== Mus musculus Apeh, Acylamino-acid-releasing enzyme (entries 1 to 211 of 422) ==

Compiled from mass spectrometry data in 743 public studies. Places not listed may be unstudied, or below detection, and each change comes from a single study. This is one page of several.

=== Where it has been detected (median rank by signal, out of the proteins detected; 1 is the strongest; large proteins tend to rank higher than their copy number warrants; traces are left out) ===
reticulocytes: #72 of 2000 (1 study)
mini-oocytes: #190 of 6000 (1 study)
germinal vesicle oocytes: #150 of 3800 (2 studies, 130 to 180)
8-cell embryo: #110 of 1900 (4 studies, 100 to 170)
full-grown oocytes: #150 of 3200 (2 studies, 130 to 170)
late 2-cell embryo: #190 of 5200 (2 studies, 170 to 210)
4-cell embryo: #110 of 1700 (4 studies, 98 to 160)
2-cell embryo: #120 of 1800 (2 studies, 110 to 130)
MII oocytes: #170 of 3800 (4 studies, 100 to 260)
1-cell embryo: #130 of 2000 (2 studies, 120 to 140)
late 1-cell embryo: #210 of 5200 (2 studies, 170 to 250)
morula: #170 of 2400 (4 studies, 140 to 340)
metaphase II oocytes: #140 of 1600 (1 study)
oocytes: #170 of 2000 (9 studies, middle half 150 to 200)
oocytes and preimplantation embryos: #260 of 2600 (1 study)
feces (microbial community with Mus musculus): #180 of 750 (1 study)
proximal colon: #520 of 5900 (1 study)
cortical astrocytes: #550 of 6500 (1 study)
blastocyst: #460 of 4200 (5 studies, 400 to 1100)
kidney: #500 of 4600 (27 studies, middle half 390 to 740)
spleen: #630 of 6300 (12 studies, middle half 470 to 980)
distal colon: #640 of 6000 (1 study)
jejunum: #570 of 4500 (4 studies, 240 to 890)
peritoneal mast cells: #580 of 4700 (1 study)
spleen T cells: #520 of 3300 (1 study)
neuroblastoma tumor: #820 of 8200 (2 studies, 700 to 940)
activated CD4+ T cells: #620 of 4600 (2 studies, 600 to 650)
B16-F10 cells: #790 of 7400 (1 study)
ileum: #720 of 6100 (1 study)
large intestine: #790 of 7300 (1 study)
iKras PDAC cells: #720 of 5100 (1 study)
type II pneumocytes: #400 of 1600 (1 study)
gonadal adipose tissue: #840 of 6400 (1 study)
posterior presomitic mesoderm: #910 of 7400 (1 study)
rectus femoris muscle: #550 of 2700 (1 study)
lung fibroblasts: #900 of 7100 (1 study)
pancreatic islets: #820 of 5700 (6 studies, 530 to 1600)
B16 cells: #810 of 5600 (1 study)
retinal progenitor cells: #750 of 4700 (1 study)
N9 microglia: #890 of 6300 (1 study)
triceps brachii muscle: #500 of 2000 (1 study)
colonic mucus: #440 of 1500 (1 study)
natural killer cells: #780 of 4600 (1 study)
visceral adipose tissue: #910 of 6300 (2 studies, 630 to 1200)
lens: #640 of 3100 (2 studies)
soleus muscle: #760 of 4200 (7 studies, 490 to 1500)
muscle: #700 of 3500 (2 studies, 640 to 750)
diaphragm: #920 of 6100 (1 study)
anterior presomitic mesoderm: #1000 of 7500 (1 study)
lung: #840 of 5000 (19 studies, middle half 690 to 1300)
preosteoclasts: #880 of 5600 (1 study)
peripheral nerve: #650 of 2900 (1 study)
IMG microglial cells: #1100 of 7700 (2 studies, 990 to 1100)
pancreas: #1000 of 7000 (3 studies, 800 to 1000)
urine: #540 of 2000 (1 study)
thoracic aorta: #800 of 4400 (2 studies, 530 to 1100)
bone marrow: #620 of 2600 (5 studies, 440 to 1200)
induced regulatory T cells: #760 of 3800 (1 study)
subcutaneous adipose tissue: #980 of 6200 (2 studies, 690 to 1300)
monocytic MDSCs: #540 of 1900 (1 study)
blood basophils: #760 of 3700 (1 study)
nucleus pulposus: #820 of 4300 (1 study)
liver: #850 of 4500 (93 studies, middle half 680 to 1000)
colon (Mus musculus with Citrobacter rodentium): #870 of 4700 (1 study)
somites: #1100 of 7500 (1 study)
lymph node T cells: #1100 of 7000 (1 study)
B cells: #1000 of 6000 (3 studies, 870 to 1000)
skin fibroblasts: #950 of 5400 (1 study)
activated B cells: #1200 of 7800 (2 studies, 810 to 1500)
lineage-negative bone marrow cells: #830 of 4000 (1 study)
small intestine: #1000 of 6000 (2 studies, 950 to 1100)
pericytes: #940 of 5000 (1 study)
neural retina: #1100 of 6200 (2 studies, 1000 to 1100)
lens fiber cells: #650 of 2300 (1 study)
AML cells: #1000 of 5600 (1 study)
gastrocnemius muscle: #760 of 3100 (6 studies, 520 to 1400)
LLC cells: #1000 of 5500 (1 study)
blood progenitor cells: #1300 of 8300 (1 study)
forebrain: #1300 of 7600 (1 study)
peritoneal exudate cells: #1000 of 4700 (1 study)
extensor digitorum longus muscle: #840 of 3400 (2 studies, 670 to 1000)
spinal cord macrophages: #1300 of 8400 (1 study)
naive CD4+ T cells: #860 of 3500 (4 studies, 790 to 1100)
T cells: #1100 of 6100 (3 studies, 860 to 1500)
intestine: #1100 of 6000 (4 studies, 250 to 2400)
left atrium: #1100 of 5300 (2 studies, 640 to 1500)
tendon: #890 of 3600 (1 study)
right atrium: #1100 of 5500 (2 studies, 610 to 1600)
calvarial osteoblasts: #1000 of 4800 (1 study)
CD4+ T cells: #1200 of 6100 (9 studies, middle half 820 to 1400)
subcutaneous white adipose tissue: #1200 of 6100 (3 studies, 890 to 1700)
naive CD8+ T cells: #1000 of 4700 (2 studies, 690 to 1400)
thymus: #1300 of 7800 (3 studies, 1000 to 1500)
femur: #1200 of 6200 (1 study)
embryo head: #1300 of 7400 (1 study)
cecum: #980 of 4200 (1 study)
mammary tumor cells: #790 of 2700 (1 study)
lung neutrophils: #960 of 4000 (2 studies)
skeletal muscle: #870 of 3300 (15 studies, middle half 700 to 1100)
spleen B cells: #1200 of 5900 (2 studies, 1100 to 1300)
adipose tissue: #1200 of 6500 (1 study)
marginal zone B cells: #1100 of 4900 (1 study)
splenic marginal zone B cells: #1100 of 4900 (1 study)
glomeruli: #1500 of 9700 (1 study)
stomach: #1400 of 7700 (3 studies, 970 to 2000)
colon: #890 of 3300 (12 studies, middle half 840 to 970)
CGR8 cells: #1200 of 6000 (1 study)
heart infarct border zone: #840 of 2900 (1 study)
epididymal white adipose tissue: #1200 of 5500 (4 studies, 640 to 1700)
embryo: #1100 of 5400 (2 studies, 230 to 2100)
small intestine epithelium: #1000 of 4200 (2 studies, 930 to 1100)
brown adipose tissue: #1000 of 4300 (11 studies, middle half 940 to 1300)
tenocytes: #1200 of 6200 (1 study)
C2C12 myoblasts: #660 of 1700 (1 study)
heart left ventricle: #1000 of 4200 (5 studies, 870 to 1200)
NCU10K cells: #960 of 3600 (1 study)
sciatic nerve: #1200 of 5500 (6 studies, 530 to 2200)
cultured microglia: #1300 of 7000 (1 study)
LM3 cells: #1200 of 5800 (1 study)
cytotoxic T cells: #1300 of 6600 (5 studies, 1100 to 1500)
pelvis: #1300 of 6100 (1 study)
sperm: #1000 of 4200 (3 studies, 700 to 1100)
pancreatic cancer cells: #1400 of 7100 (1 study)
forearm bone: #1300 of 6400 (1 study)
cortical cultures (Mus musculus with Human alphaherpesvirus 1): #1000 of 4100 (1 study)
Th17 cells: #1100 of 4600 (2 studies, 450 to 1800)
Th2 cells: #1400 of 7200 (2 studies, 990 to 1800)
quadriceps muscle: #920 of 3100 (3 studies, 460 to 1100)
cardiac outflow tract: #1300 of 6200 (1 study)
retina: #940 of 3100 (15 studies, middle half 700 to 1300)
calvaria: #1100 of 4600 (1 study)
sublingual gland: #1100 of 3900 (1 study)
bone marrow inflammatory monocytes: #1400 of 6700 (1 study)
bone marrow-derived macrophages: #1000 of 3600 (13 studies, middle half 750 to 1300)
reprogrammed hepatocytes: #1100 of 3800 (1 study)
BV-2 cells: #1300 of 6000 (5 studies, 960 to 1800)
hepatocytes: #1100 of 3900 (5 studies, 800 to 3200)
ovary: #1400 of 6900 (2 studies, 1300 to 1600)
splenic red pulp macrophages: #1400 of 6400 (1 study)
left ventricle: #1200 of 4700 (6 studies, 1000 to 1400)
microglia: #1300 of 5600 (10 studies, middle half 1200 to 1800)
heart: #1100 of 3700 (30 studies, middle half 850 to 1300)
cortical cultures: #1200 of 4200 (1 study)
lung tumor: #1300 of 5000 (2 studies, 1200 to 1300)
bone marrow neutrophils: #1100 of 4000 (3 studies, 1100 to 2600)
cancer-associated fibroblasts: #1300 of 5500 (1 study)
right ventricle: #1200 of 4800 (4 studies, 1000 to 1300)
leukemia stem cells: #1400 of 6100 (2 studies, 1200 to 1600)
submandibular gland: #1100 of 3900 (1 study)
NSC-34 cells: #1400 of 6300 (1 study)
ML-1 cells: #1500 of 7000 (1 study)
kidney tubules: #1400 of 6100 (2 studies, 1400 to 1500)
alveolar macrophages: #1200 of 4000 (1 study)
Ba/F3 cells: #1300 of 4900 (3 studies, 830 to 1600)
pre-B cells: #1000 of 3000 (2 studies, 840 to 1200)
cornea: #620 of 1100 (1 study)
cardiomyocytes: #1200 of 3900 (2 studies)
thalamus: #1800 of 8800 (1 study)
Hoxb8-derived macrophages: #1300 of 5100 (2 studies, 1300 to 1400)
granulosa cells: #1100 of 3200 (1 study)
activated splenocytes: #1300 of 5000 (1 study)
AML12 cells: #1200 of 4100 (3 studies, 1000 to 2000)
rod photoreceptors: #620 of 1100 (1 study)
bone marrow-derived dendritic cells: #1000 of 2900 (2 studies, 980 to 1100)
intestinal crypts: #1200 of 4100 (1 study)
nucleus accumbens: #1400 of 5400 (1 study)
Paneth cells (Mus musculus with Salmonella enterica): #1300 of 4600 (1 study)
CD8+ T cells: #1600 of 6600 (13 studies, middle half 960 to 1800)
Paneth cells: #1300 of 4600 (1 study)
spermatogonia: #1300 of 4600 (1 study)
feces: #620 of 990 (1 study)
saliva: #1000 of 2700 (1 study)
liver endothelial cells: #1300 of 4100 (1 study)
liver sinusoidal endothelial cells: #1600 of 6500 (1 study)
alveolar type 2 cells: #1200 of 3700 (1 study)
aorta: #1300 of 4400 (3 studies, 550 to 2100)
astrocytes: #1600 of 6800 (2 studies, 690 to 2600)
hypothalamus: #1500 of 6000 (7 studies, 710 to 2600)
fetal liver HSPCs: #1200 of 3800 (1 study)
podocytes: #1500 of 5500 (2 studies, 1300 to 1600)
neural stem cells: #1600 of 6000 (2 studies, 1500 to 1600)
immortalized macrophages: #1200 of 3400 (2 studies, 1100 to 1200)
synovial fluid: #890 of 2000 (1 study)
Hoxb8-FL cells: #1000 of 2600 (1 study)
testis: #1500 of 5500 (8 studies, middle half 1200 to 1900)
mast cells: #1700 of 6600 (1 study)
kidney cortex: #860 of 1800 (1 study)
RAW264.7 cells: #1500 of 5300 (3 studies, 1500 to 2100)
C2C12 cells: #1600 of 6100 (2 studies, 520 to 2700)
bone marrow-derived dendritic cells (Mus musculus with Murine coronavirus): #1100 of 2600 (1 study)
intestinal organoids: #1400 of 4600 (3 studies, 1400 to 2100)
colon epithelial cells: #1400 of 4700 (5 studies, 1000 to 2100)
skeletal muscle fibers: #900 of 1800 (1 study)
macrophages: #1600 of 5500 (2 studies, 1300 to 1800)
preCFU-E bone marrow progenitors: #1400 of 4400 (1 study)
brain: #1600 of 5800 (34 studies, middle half 1400 to 2000)
bone marrow pro/pre-B cells: #1400 of 4200 (1 study)
neocortex: #1500 of 5100 (1 study)
flexor digitorum brevis muscle: #870 of 1700 (1 study)
blood plasma: #670 of 960 (3 studies, 530 to 900)
lymph node fibroblastic reticular cells: #1200 of 2800 (1 study)
midbrain: #1600 of 5100 (1 study)
bone marrow-derived macrophages (Mus musculus with Mycobacterium avium): #1000 of 2100 (1 study)
head: #1700 of 5800 (1 study)
splenic CD4+ T cells: #910 of 1700 (1 study)
tibialis anterior muscle: #990 of 2000 (3 studies, 690 to 1000)
bEnd.3 cells: #1600 of 5300 (2 studies, 1400 to 1800)
γδT17 cells: #1700 of 6100 (1 study)
fibroblasts: #1800 of 6400 (2 studies, 1600 to 2000)
cerebrospinal fluid: #1000 of 2000 (2 studies, 660 to 1400)
pancreatic epithelial cells: #1600 of 5400 (1 study)